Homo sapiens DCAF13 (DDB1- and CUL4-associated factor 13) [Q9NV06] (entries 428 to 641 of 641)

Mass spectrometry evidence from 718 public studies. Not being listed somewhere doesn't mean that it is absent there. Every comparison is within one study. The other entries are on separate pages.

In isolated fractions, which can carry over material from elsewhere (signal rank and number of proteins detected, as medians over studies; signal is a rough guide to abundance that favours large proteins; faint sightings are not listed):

KE-37 cells, centrosomes	no. 580 of 3000 (1 study)
U2OS cells, chromatin	no. 640 of 3600 (2 studies, 340 to 950)
KBM-7 cells, chromatin	no. 630 of 3200 (1 study)
K562 cells, lysosomes	no. 760 of 3700 (1 study)
foreskin fibroblasts, nucleus	no. 900 of 4500 (1 study)
HCT116 cells, nucleus	no. 820 of 3700 (2 studies, 340 to 1300)
RPE1 cells, chromatin	no. 960 of 4600 (1 study)
K562 cells, lysosomal insoluble fraction	no. 1000 of 3600 (1 study)
naive pluripotent stem cells, chromatin	no. 1300 of 5600 (1 study)
IMR-90 cells, insoluble fraction	no. 1500 of 7300 (1 study)
HEK293F cells, nucleus	no. 1400 of 5100 (1 study)
iPSC-derived cardiac fibroblast matrix, decellularized extracellular matrix	no. 1500 of 5700 (1 study)
fibroblasts, nucleus	no. 1700 of 6600 (1 study)
fibroblasts, nucleus (Homo sapiens with Murine respirovirus)	no. 1700 of 6600 (1 study)
engineered vascular tissue, ECM-enriched extract (guanidine)	no. 2100 of 7800 (1 study)

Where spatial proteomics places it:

nucleus	U2OS cells, NCI-H1568 cells, NCI-H1975 cells, NCI-H2009 cells, NCI-H727 cells, Flp-In 293 cells, liver, SGBS adipocytes, SGBS preadipocytes, CFBE41o- cells
nucleus, including nucleolus	HCC827 cells, MCF7 cells, NCI-H322 cells, U251 cells

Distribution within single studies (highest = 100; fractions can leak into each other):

induced pluripotent stem cells 100, embryoid bodies 73, foreskin fibroblasts 46
RKO cells 100, induced pluripotent stem cells 87, HT-29 cells 52
HEL92.1.7 cells 100, PLB-985 cells 92, SIG-M5 cells 85, KG-1a cells 83, down to ML-2 cells 42
KYSE-270 cells 100, SU.86.86 cells 79, TT cells 23, COR-L24 cells 14
induced pluripotent stem cells 100, iPSC-derived endothelial cells 21, HUVEC 18
HCT116 cells 100, U2OS cells 61, HEK293T cells 53, RPE1 cells 34
HepG2 cells 100, HLE cells 94, HuH-1 cells 90, PH5CH hepatocytes 78, down to SNU-387 cells 30
AsPC-1 cells 100, MIA PaCa-2 cells 75, PANC-1 cells 72, HPAC cells 62, down to SW1990 cells 32
K562 cells 100, HEK293 cells 99, RKO cells 94, HepG2 cells 82, down to GAMG cells 18
HepG2 cells 100, HLE cells 94, HuH-1 cells 91, PH5CH cells 78, down to SNU-387 cells 30
ES-2 cells 100, IGROV1 cells 84, NIH:OVCAR-3 cells 80, A2780 cells 78, down to CaOV3 cells 45
fractions of neural stem cells: nucleus 100, whole 31, cytosol 17

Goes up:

EBV infection (2 days) vs uninfected — primary B cells isolated from human peripheral blood and cultured — 2.1-fold (n=3)
EBV infection (4 days) vs uninfected — primary B cells isolated from human peripheral blood and cultured — 1.9-fold (n=3)
EBV infection (7 days) vs uninfected — primary B cells isolated from human peripheral blood and cultured — 1.6-fold (n=3)
EBV infection (14 days) vs uninfected — primary B cells isolated from human peripheral blood and cultured — 1.3-fold (n=3)
STIL vs FOXJ1-negative epithelium — laser-microdissected epithelial cells from human fallopian tube lesions and high-grade serous carcinoma — 1.5-fold (n=8)
invasive carcinoma vs FOXJ1-negative epithelium — laser-microdissected epithelial cells from human fallopian tube lesions and high-grade serous carcinoma — 2.3-fold (n=6)
MG132 vs DMSO in complete medium — human HEK293T cells — 1.8-fold (n=4)
MG132 vs DMSO in cysteine-free medium — human HEK293T cells — 2.3-fold (n=4)
HCMV infection (72 h) vs mock, in wild-type cells — human HFF-1 foreskin fibroblasts — 2.5-fold (n=4)
HCMV infection (72 h) vs mock, in ZAP knockout cells — human HFF-1 foreskin fibroblasts — 1.9-fold (n=4)
MG132 (from 2 h after infection) vs no MG132, in vaccinia virus infection at 12 h — human HFFF-TERT fibroblasts — 1.7-fold (n=3)
narciclasine (24 h) vs DMSO — human HMC3 microglial cells — 1.7-fold (n=3)
MERS-CoV infection (24 h) vs mock — human Huh7 hepatoma cells — 1.4-fold (n=3)
FAM134A/B/C, TEX264 and CCPG1 quintuple knockout vs wild type — day-12 induced neurons derived from human H9 embryonic stem cells — 1.3-fold (n=3)
iPSC 201B7 vs parental dermal fibroblasts — human induced pluripotent stem cells 201B7 vs human dermal fibroblasts HDF1388 in culture — 2.8-fold (n=3)
chronic BRAF-inhibitor resistant vs parental, both DMSO-treated — human K029A melanoma cells — 1.4-fold (n=3)
MYLIP knockdown vs non-targeting control — lysosomes isolated by Lyso-IP from human K562 CRISPRi cells (total lysosomal extract) — 1.5-fold (n=3)
stimulation (anti-CD3/CD28, IL-12, IL-18, 18 h) vs IL-2 only — IL-2 expanded human MAIT cells isolated from blood and cultured — 1.8-fold (n=4)
FGF2 (24 h) vs control — human MCF-7 breast cancer cells — 1.7-fold (n=3)
FGF4 (24 h) vs control — human MCF-7 breast cancer cells — 1.6-fold (n=3)
day 10 vs day 1 of differentiation, without IGF1 — primary human myotubes differentiated in culture from skeletal muscle myoblasts in serum-free medium — 8-fold (n=4)
ALKAL2 with lorlatinib vs ALKAL2 alone, 24 h — human NB1 neuroblastoma cells — 1.5-fold (n=2)
signet ring carcinoma cells vs non-cancerous epithelial cells — laser-microdissected cells from formalin-fixed prostate tissue of a patient with signet ring cell carcinoma — 2.4-fold (n=3)
12 h after enzymatic dissociation vs undissociated monolayer — human induced pluripotent stem cell-derived retinal pigment epithelium monolayers — 1.4-fold (n=3)
48 h after enzymatic dissociation vs undissociated monolayer — human induced pluripotent stem cell-derived retinal pigment epithelium monolayers — 1.3-fold (n=3)
10 µM TBBPA vs DMSO (8 days) — in vitro differentiated human SGBS adipocytes — 2-fold (n=4)
10 µM TBBPS vs DMSO (8 days) — in vitro differentiated human SGBS adipocytes — 1.8-fold (n=4)
10 µM TCBPA vs DMSO (8 days) — in vitro differentiated human SGBS adipocytes — 2.2-fold (n=4)
chronic vs acute stimulation at day 6 — in vitro stimulated primary human T cells — 3-fold (n=3)

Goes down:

22Rv1 prostate cancer cells vs benign RWPE-1 cells, both in MEM — human 22Rv1 prostate cancer cells vs human RWPE-1 benign prostate epithelial cells — 1.9-fold (n=3)
vemurafenib (24 h) vs untreated — human A375 melanoma cells — 1.7-fold (n=3)
PRDX6 knockdown vs control siRNA — human A549 lung carcinoma cells — quantified only in Control (n=3)
osteogenic induction for 14 days vs growth medium (day 0), mock control cells — human ASC/TERT1 adipose-derived mesenchymal stem cells carrying an empty vector — 1.6-fold (n=3)
osteogenic induction for 14 days vs growth medium (day 0), control shRNA cells — human ASC/TERT1 adipose-derived mesenchymal stem cells carrying a control shRNA vector — 1.7-fold (n=3)
24 h after induction vs uninduced, both DMSO vehicle — chromatin fraction of human BLaER1 cells — 2.1-fold (n=3)
prototypic OROV BeAn infection vs mock — brain organoids derived from human induced pluripotent stem cells — quantified only in Mock (n=3)
novel reassortant OROV infection vs mock — brain organoids derived from human induced pluripotent stem cells — quantified only in Mock (n=3)
SARS-CoV-2 infection vs mock, both vehicle-treated — primary normal human bronchial epithelial cells (NHBE) grown in culture — 1.7-fold (n=6)
day 25 vs day 0 of differentiation — human cerebral organoids derived from stem cells — 1.4-fold (n=4)
day 43 vs day 0 of differentiation — human cerebral organoids derived from stem cells — 2.1-fold (n=4)
day 70 vs day 0 of differentiation — human cerebral organoids derived from stem cells — 2.3-fold (n=4)
day 120 vs day 0 of differentiation — human cerebral organoids derived from stem cells — 2.5-fold (n=4)
1% O2 vs 20% O2 for 7 days — primary human coronary artery endothelial cells cultured for 7 days — 1.6-fold (n=5)
cortical organoids (IDMA medium) vs undifferentiated iPSCs — 10-week cortical organoids differentiated from human induced pluripotent stem cells vs human induced pluripotent stem cells (UCLiOO017-A-1 line) — 5.3-fold (n=3)
cortical organoids (BrainPhys medium) vs undifferentiated iPSCs — 10-week cortical organoids differentiated from human induced pluripotent stem cells vs human induced pluripotent stem cells (UCLiOO017-A-1 line) — 6.6-fold (n=3)
17-AAG vs DMSO, in wild-type cells — human cultured cell line — 1.6-fold (n=3)
STM METTL3 inhibitor vs DMSO — cultured human cells — 1.6-fold (n=4)
conversion into adipocyte-like cells vs non-converted fibroblasts — normal human dermal fibroblasts cultured in vitro — quantified only in Fibroblasts (n=6)
14 days of differentiation (PBS) vs undifferentiated — human neural stem cells differentiated in culture for 14 days vs human neural stem cells in culture — 2.2-fold (n=3)
embryoid body differentiation vs undifferentiated stem cells — embryoid bodies differentiated from human H9 embryonic stem cells vs human H9 embryonic stem cells — 1.3-fold (n=3)
embryoid body differentiation vs undifferentiated stem cells — embryoid bodies differentiated from human HS980 embryonic stem cells vs human HS980 embryonic stem cells — 1.4-fold (n=3)
polychromatophilic stage vs late basophilic stage — FACS-sorted erythroid cells from in vitro differentiation of human CD34+ hematopoietic stem and progenitor cells — 2-fold (n=4)
orthochromatic stage vs polychromatophilic stage — FACS-sorted erythroid cells from in vitro differentiation of human CD34+ hematopoietic stem and progenitor cells — 1.6-fold (n=4)
doxycycline-induced EWSR1-FLI1 knockdown vs untreated — human EW-7 Ewing sarcoma cells with doxycycline-inducible EWSR1-FLI1 shRNA — 1.8-fold (n=3)
HSV-1 infection 36 h vs 0 h — human gingival fibroblasts cultured in vitro — 1.7-fold (n=3)
HSV-1 infection 48 h vs 0 h — human gingival fibroblasts cultured in vitro — 2.1-fold (n=3)
HSV-1 infection 72 h vs 0 h — human gingival fibroblasts cultured in vitro — 1.6-fold (n=3)
IFNα2a vs untreated, in USP18 knockout — human HAP1 cells — quantified only in KO (n=3)
gefitinib-resistant HCC827/GR vs parental HCC827 — human HCC827 lung adenocarcinoma cells — 2.1-fold (n=3)
TGFB1 (10 ng/mL, 48 h) vs untreated — human HCCLM3 hepatocellular carcinoma cells — 1.6-fold (n=3)
Httex1 72Q vs Httex1 16Q — urea-soluble insoluble fraction of human HEK293 cells transfected with huntingtin exon 1 constructs — 1.9-fold (n=3)
AOX expression in COX6B1 knockout vs COX6B1 knockout — human HEK293 cells — 1.5-fold (n=3)
chronic heat stress 39 °C for 4 days vs 37 °C, Hsp90α knockout — human HEK293T cells — 2.1-fold (n=3)
chronic heat stress 39 °C for 4 days vs 37 °C, Hsp90β knockout — human HEK293T cells — 1.7-fold (n=3)
acetaminophen vs DMSO vehicle — human HepG2 hepatoma cells — 1.5-fold (n=3)
miR-940 overexpression vs control pre-miR transfection — human HT-1080 fibrosarcoma cells — 1.6-fold (n=4)
ionizing radiation-induced senescence vs proliferating cells — human hTERT RPE-1 retinal pigment epithelial cells — 2.5-fold (n=4)
DMAG-17 (3 days) vs untreated — proliferative early-passage human IMR90 lung fibroblasts — 2.3-fold (n=3)
induced hepatocytes vs iPSCs, both control — induced hepatocytes differentiated from human iPSCs in culture vs human induced pluripotent stem cells — quantified only in iPSC control (n=5)
Ngn2-induced neurons (18 days) vs hiPSCs — human hiPSC-derived Ngn2-induced neurons vs human hiPSCs — 4.3-fold (n=2)
differentiation time point 10 vs time point 1 — human iPSC-derived NGN2-induced glutamatergic neurons — 3.4-fold (n=2)
day 1 vs day 0 of neuronal differentiation — H9 human embryonic stem cells differentiating into induced neurons by NGN2 induction — 1.3-fold (n=2)
day 2 vs day 0 of neuronal differentiation — H9 human embryonic stem cells differentiating into induced neurons by NGN2 induction — 2-fold (n=2)
day 4 vs day 0 of neuronal differentiation — H9 human embryonic stem cells differentiating into induced neurons by NGN2 induction — 2.1-fold (n=2)
day 6 vs day 0 of neuronal differentiation — H9 human embryonic stem cells differentiating into induced neurons by NGN2 induction — 2.6-fold (n=2); this study has 3 more such comparisons
9 days of differentiation vs undifferentiated iPSCs — human iPSC-derived NGN2-induced glial-free excitatory neurons (igNeurons) differentiated from iPSCs — 7-fold (n=3)
day 40 neurons vs undifferentiated iPSCs — human iPSC-derived NGN2-induced glial-free excitatory neurons (igNeurons) differentiated from iPSCs — quantified only in iPSC day 0 (n=3)
day 7 of neuronal induction vs undifferentiated iPSCs — human iPSC-derived cells carrying doxycycline-inducible NGN2, cultured feeder-free — 2.7-fold (n=3)
day 14 of neuronal induction vs undifferentiated iPSCs — human iPSC-derived cells carrying doxycycline-inducible NGN2, cultured feeder-free — 2.7-fold (n=3)
day 60 vs day 5 of maturation, wild type — human iPSC-derived cardiomyocytes — 5.4-fold (n=3)
day 60 vs day 5 of maturation, cTnC D65A mutant — human iPSC-derived cardiomyocytes — 13-fold (n=3)
iPSC-derived endothelial cells (day 21) vs undifferentiated iPSCs — human iPSC-derived endothelial cells vs human induced pluripotent stem cells — 4.1-fold (n=3)
day 17 of differentiation vs day 0 — human induced pluripotent stem cells differentiated into keratinocytes in culture — 3.2-fold (n=5)
day 3 of neuronal differentiation vs undifferentiated iPSCs — human KOLF2.1J iPSCs differentiated into neurons in culture — 1.7-fold (n=5)
day 7 of neuronal differentiation vs undifferentiated iPSCs — human KOLF2.1J iPSCs differentiated into neurons in culture — 2.6-fold (n=5)
day 10 of neuronal differentiation vs undifferentiated iPSCs — human KOLF2.1J iPSCs differentiated into neurons in culture — 4.9-fold (n=5)
day 14 of neuronal differentiation vs undifferentiated iPSCs — human KOLF2.1J iPSCs differentiated into neurons in culture — 5.2-fold (n=5); this study has 2 more such comparisons
day 13 of differentiation vs day 0 iPSCs — human Ff-I01 iPSCs differentiated into hepatocyte-like cells in 2D culture — 1.7-fold (n=3)
day 17 of differentiation vs day 0 iPSCs — human Ff-I01 iPSCs differentiated into hepatocyte-like cells in 2D culture — 2.4-fold (n=2)
day 21 of differentiation vs day 0 iPSCs — human Ff-I01 iPSCs differentiated into hepatocyte-like cells in 2D culture — 2.6-fold (n=3)
apical-out suspension culture vs Matrigel culture, both in differentiation medium for 6 days — human jejunal enteroids derived from adult stem cells — 3.9-fold (n=4)
pitavastatin (24 h) vs DMSO, in LacZ-expressing cells — chronically BRAF-inhibitor adapted human K029A melanoma cells — 1.3-fold (n=3)
ATP6V1E1 knockdown vs non-targeting control — lysosomes isolated by Lyso-IP from human K562 CRISPRi cells (total lysosomal extract) — 1.9-fold (n=3)
10 nM R1881 vs ethanol vehicle — human LNCaP cells grown in charcoal-stripped serum medium — 1.7-fold (n=3)
day 15 of differentiation vs day 0, wild type — human LUHMES cells differentiated towards neurons in culture — 5.5-fold (n=3)
TGF-β1 (10 days) vs untreated — human MCF10A cells — 1.6-fold (n=2)
palbociclib (7 days) vs DMSO, in serum-containing medium — human MDA-MB-231 breast cancer cells — 2.8-fold (n=2)
palbociclib (7 days) vs DMSO, serum-free medium for the last 24 h — human MDA-MB-231 breast cancer cells — 1.9-fold (n=3)
radioresistant vs parental (radiosensitive) — human MDA-MB-231 triple-negative breast cancer cells — 5.1-fold (n=3)
IGF1 supplementation vs none, day 9 of differentiation — primary human myotubes differentiated in culture from skeletal muscle myoblasts in serum-free medium — 3.5-fold (n=4)
IGF1 supplementation vs none, day 10 of differentiation — primary human myotubes differentiated in culture from skeletal muscle myoblasts in serum-free medium — 3.6-fold (n=4)
wheldone (1 µM, 24 h) vs DMSO — human OV231 ovarian cancer cells — 1.5-fold (n=3)
wheldone (1 µM, 24 h) vs DMSO — human OV81.2 ovarian cancer cells — 1.6-fold (n=3)
500 nM brequinar (24 h) vs DMSO — human PaTu-8902 pancreatic cancer cells — 1.5-fold (n=3)
5 uM brequinar (24 h) vs DMSO — human PaTu-8902 pancreatic cancer cells — 3.4-fold (n=3)
500 nM brequinar (7 days) vs DMSO — human PaTu-8902 pancreatic cancer cells — 2.5-fold (n=3)
5 uM brequinar (7 days) vs DMSO — human PaTu-8902 pancreatic cancer cells — 3.4-fold (n=3)
5 uM brequinar (24 h) vs DMSO — human PaTu-8988T pancreatic cancer cells — 3.5-fold (n=3)
doxycycline-induced EWSR1-FLI1 knockdown vs untreated — human RD-ES Ewing sarcoma cells with doxycycline-inducible EWSR1-FLI1 shRNA — 1.8-fold (n=3)
day 3 vs day 0 of neuronal induction, 2D culture — human ReNcell neural stem cells differentiated into neurons — 2.2-fold (n=2)
day 8 vs day 0 of neuronal induction, 2D culture — human ReNcell neural stem cells differentiated into neurons — 2.5-fold (n=2)
day 18 vs day 0 of neuronal induction, 2D culture — human ReNcell neural stem cells differentiated into neurons — 2.1-fold (n=2)
day 3 vs day 0 of neuronal induction, 3D culture — human ReNcell neural stem cells differentiated into neurons — 1.6-fold (n=2)
palbociclib 6 days vs 2 days — human RPE1 cells arrested in G1 with palbociclib — 1.5-fold (n=3)
palbociclib alone (enlarged) vs palbociclib plus Torin1 for 6 days — human RPE1 cells arrested in G1 with palbociclib — 1.6-fold (n=3)
6 h recovery vs no recovery after 1.75 mM formaldehyde, wild type — DNA-cross-linked proteins purified (PxP) from human RPE1 cells — 4.4-fold (n=3)
CTCF degradation by IAA (24 h) vs untreated — human SEM B-cell acute lymphoblastic leukemia cells carrying an auxin-inducible degron on CTCF — 1.3-fold (n=3)
CTCF degradation by IAA (48 h) vs untreated — human SEM B-cell acute lymphoblastic leukemia cells carrying an auxin-inducible degron on CTCF — 1.5-fold (n=3)
differentiated vs undifferentiated, wild type — human SH-SY5Y neuroblastoma cells — 1.8-fold (n=3)
retinoic acid in 10% FBS for 6 days vs undifferentiated — human SH-SY5Y neuroblastoma cells — 1.6-fold (n=3)
retinoic acid then retinoic acid plus TPA in 10% FBS for 6 days vs undifferentiated — human SH-SY5Y neuroblastoma cells — 1.8-fold (n=3)
retinoic acid in 3% FBS for 6 days vs undifferentiated — human SH-SY5Y neuroblastoma cells — 2.2-fold (n=3)
retinoic acid then retinoic acid plus TPA in 3% FBS for 6 days vs undifferentiated — human SH-SY5Y neuroblastoma cells — 3.1-fold (n=3)
3D culture vs 2D culture — human SK-HEP-1 hepatocellular carcinoma cells — 1.6-fold (n=4)
8 days vs 0 min of differentiation — human pluripotent stem cells differentiating into cerebral organoids — 1.3-fold (n=4)
MZ1-resistant vs parental — human SUM159 breast cancer cells — 4.4-fold (n=4)
oxaliplatin vs untreated, both with OGT knockdown — human SW620 colorectal cancer cells — quantified only in siOGT (n=3)
Semliki Forest virus infection vs mock — human THP-1 cells — 3.1-fold (n=4)
40 nM bis-HTE-dd-cGAMP for 18 h vs untreated — human THP-1 monocytic cells — 1.9-fold (n=4)
MVA infection (12 h) vs mock-infected (12 h) — PMA-differentiated human THP-1 macrophages — 1.5-fold (n=2)
MVA infection with cytosine arabinoside (12 h) vs mock-infected (12 h) — PMA-differentiated human THP-1 macrophages — 1.5-fold (n=2)
PMA-differentiated M0 macrophages vs undifferentiated THP-1 monocytes — PMA-differentiated human THP-1 macrophages vs human THP-1 cells — 1.6-fold (n=3)
DON vs untreated — human U1 promonocytic cells latently infected with HIV-1 — 1.8-fold (n=3)
DON plus prostratin vs untreated — human U1 promonocytic cells latently infected with HIV-1 — 1.8-fold (n=3)
DON vs untreated — human U937 promonocytic cells — 1.4-fold (n=3)
DON plus prostratin vs untreated — human U937 promonocytic cells — 1.6-fold (n=3)

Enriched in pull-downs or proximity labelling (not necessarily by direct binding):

GFP-ELOF1 pull-down vs GFP alone, untreated — GFP pull-downs from chromatin-enriched fractions of human cells — quantified only in ELOF1 (n=4)
GFP-ELOF1 pull-down vs GFP alone, after UV — GFP pull-downs from chromatin-enriched fractions of human cells — quantified only in ELOF1 UV (n=4)
mutant GFP-ELOF1 pull-down vs GFP alone, untreated — GFP pull-downs from chromatin-enriched fractions of human cells — quantified only in ELOF1 mutant (n=4)
mutant GFP-ELOF1 pull-down vs GFP alone, after UV — GFP pull-downs from chromatin-enriched fractions of human cells — quantified only in ELOF1 mutant UV (n=4)
unmodified AMANZI A RNA pull-down vs sense control RNA pull-down — RNA pull-downs from nuclear extract of human cultured cells — quantified only in AMANZI A unmodified (n=3)
PHB2-BirA*-Flag pull-down vs BirA*-Flag alone — streptavidin pull-downs from human cultured cells expressing BirA*-Flag fusions — 4.9-fold (n=3)
guanidine-extracted ECM-enriched fraction vs tissue lysis buffer soluble fraction — engineered vascular tissues (fibrin-based 3D hydrogels) from primary human aortic smooth muscle cells, deglycosylated — 5.7-fold (n=7)
BirA*-ARGLU1 pull-down vs BirA* alone, both vehicle-treated — BioID streptavidin pull-downs of BirA*-ARGLU1 from human Flp-In T-REx 293 cells vs streptavidin pull-downs of BirA* control from human Flp-In T-REx 293 cells — quantified only in ARGLU1 vehicle (n=2)
PIH1D1 BioID vs EGFP BioID, with FBS — streptavidin pull-downs of BioID-labelled proteins from human Flp-In T-REx 293 cells — quantified only in PIH1D1 FBS (n=3)
RPAP3 BioID vs EGFP BioID, with FBS — streptavidin pull-downs of BioID-labelled proteins from human Flp-In T-REx 293 cells — quantified only in RPAP3 FBS (n=3)
SRBD1-HA pull-down vs parental cells without HA tag — anti-HA pull-downs from formaldehyde-crosslinked human HAP1 cells — 2-fold (n=4)
RNase H digestion of 5' ETS of 45S rRNA vs no RNase H — UV-crosslinked human HCT116 cells, RNA-crosslinked proteins released by targeted RNase H digestion — 2.4-fold (n=5)
UTP4-GFP pull-down vs control — anti-GFP pull-downs from human HCT116 cells — 6.1-fold (n=3)
PES1-GFP pull-down vs untagged control — anti-GFP pull-downs from human HCT116 cells — 4-fold (n=5)
RPN11-tag pull-down vs untagged wild-type control, both crosslinked — streptavidin pull-downs from human HCT116 cells — quantified only in RPN11 bait (n=2)
RPN11-biotin pull-down vs untagged wild-type control, not crosslinked — streptavidin pull-downs from human HCT116 cells — quantified only in RPN11 bait (n=2)
SH-SZT2 pull-down (starved) vs SH-GFP pull-down — anti-Strep pull-downs from human HEK293 Flp-In T-REx cells inducibly expressing SH-tagged bait — quantified only in SZT2 starved (n=6)
full-length RNPS1-TurboID vs NLS-TurboID control — streptavidin pull-downs of biotinylated proteins from human HEK293 Flp-In T-REx cells expressing FLAG-TurboID constructs — quantified only in RNPS1 full-length (n=4)
full-length RNPS1-UltraID vs NLS-UltraID control — streptavidin pull-downs of biotinylated proteins from human HEK293 Flp-In T-REx cells expressing Myc-UltraID constructs — quantified only in RNPS1 full-length (n=4)
N-terminal BirA-PAX3-FOXO1 proximity labelling vs BirA alone — streptavidin pull-downs of biotinylated proteins from human HEK293T cells — 3.3-fold (n=4)
C-terminal BirA-PAX3-FOXO1 proximity labelling vs BirA alone — streptavidin pull-downs of biotinylated proteins from human HEK293T cells — 2.7-fold (n=4)
ZBTB7A-GFP pull-down vs GFP alone — anti-GFP chromatin pull-downs from human HEK293T cells with doxycycline-induced GFP-tagged protein — quantified only in ZBTB7A-GFP (n=2)
His-VHHp62 pull-down vs beads without VHHp62 — anti-His magnetic bead pull-downs from lysates of human Huh7 cells — quantified only in WT VHHp62 (n=3)
StcE E447D pull-down vs unenriched lysate — StcE E447D mucin pull-downs from human K562 leukemia cell lysate vs human K562 leukemia cell lysate — 18-fold (n=3)
NDP52 IP vs control IP, both irradiated — human Group 3 medulloblastoma cells — 2.1-fold (n=3)
anti-PCGF6 pull-down vs rabbit IgG, DMSO-treated cells — RIME pull-downs from human OCI-Ly7 lymphoma cells — quantified only in PCGF6 DMSO (n=4)
TurboID-TRIM52 pull-down vs TurboID-EGFP pull-down, both untreated — streptavidin pull-downs of biotinylated proteins from human RKO cells expressing TurboID-TRIM52 vs streptavidin pull-downs of biotinylated proteins from human RKO cells expressing TurboID-EGFP — 3.8-fold (n=3)
RNF4-TULIP2 pull-down vs RNF4-TULIP2-ΔGG pull-down — Ni-NTA pull-downs of RNF4-TULIP2 constructs from human U2OS cells — 3.4-fold (n=2)
GFP-FAM111A wild type with doxycycline vs no doxycycline — GFP-Trap pull-downs from human U2OS cells with doxycycline-inducible GFP-FAM111 constructs — 4.6-fold (n=3)
G3BP1-APEX vs NES-APEX pull-down, both with DMSO and arsenate stress — streptavidin pull-downs of APEX-biotinylated proteins from tetracycline-induced human U2OS cells under sodium arsenate stress — quantified only in G3BP1-APEX DMSO (n=3)

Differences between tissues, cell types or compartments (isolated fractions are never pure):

nucleus vs cytosol, resting cells — Homo sapiens CD4+ T cells — 2.8-fold higher (n=3)
nucleus vs cytoplasm in mock-infected cells — Homo sapiens cultured cells — 77-fold higher (n=4)
FOXJ1-positive vs FOXJ1-negative epithelium — laser-microdissected epithelial cells from human fallopian tube lesions and high-grade serous carcinoma — 1.9-fold lower (n=25)
fibroblasts vs iPSCs — Homo sapiens — 1.8-fold lower (n=3)
foreskin fibroblasts vs H9 embryonic stem cells — Homo sapiens — 1.4-fold lower (n=3)
foreskin fibroblasts vs HS980 embryonic stem cells — Homo sapiens — 1.4-fold lower (n=3)
nuclear vs cytoplasmic fraction, mock-infected — Homo sapiens foreskin fibroblasts — 35-fold higher (n=3)
HCT116 vs HCT15 cells, both with BSA vehicle — Homo sapiens — 2.2-fold higher (n=6)
HT-29 cells vs iPSCs — Homo sapiens — 1.7-fold lower (n=3)
HUVECs vs iPSCs — Homo sapiens — 4.6-fold lower (n=3)
30,000 g pellet vs 10,000 g pellet — extracellular vesicles from conditioned medium of human Jurkat cells — 7-fold higher (n=3)
100,000 g pellet vs 10,000 g pellet — extracellular vesicles from conditioned medium of human Jurkat cells — 7.5-fold higher (n=3)
KURAMOCHI vs NIHOVCAR3 cells — Homo sapiens — 1.6-fold lower (n=6)
liver sinusoidal endothelial cells vs hepatocytes — Homo sapiens — 4.8-fold higher (n=3)
MoVes vs small EVs — extracellular vesicles from human MDA-MB-231 breast cancer cells — 9-fold lower (n=3)
nucleus vs whole cell input — human neural stem cells — 2.9-fold higher (n=4)
nucleus vs cytosol — human neural stem cells — 6-fold higher (n=4)
SCC-25 cells vs HSC-6 cells — Homo sapiens — 1.6-fold lower (n=3)

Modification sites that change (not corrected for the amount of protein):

K74 acetylation (Q9NV06): HDAC3 knockout with catalytically inactive HDAC3 vs wild type — human HAP1 cells — 1.3-fold higher (n=3)